Title: ackA (Acetate kinase), Campylobacter jejuni

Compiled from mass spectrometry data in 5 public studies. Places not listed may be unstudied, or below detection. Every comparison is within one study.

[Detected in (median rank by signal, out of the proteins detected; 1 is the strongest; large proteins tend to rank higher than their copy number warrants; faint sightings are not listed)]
• cultured cells  no. 79 of 1100 (3 studies, 14 to 93)
• cultured cells (Campylobacter jejuni with Lactococcus lactis)  no. 40 of 170 (1 study)

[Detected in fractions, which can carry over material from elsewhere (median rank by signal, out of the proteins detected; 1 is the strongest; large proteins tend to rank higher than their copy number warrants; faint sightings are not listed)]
• cultured cells, periplasm  no. 74 of 330 (1 study)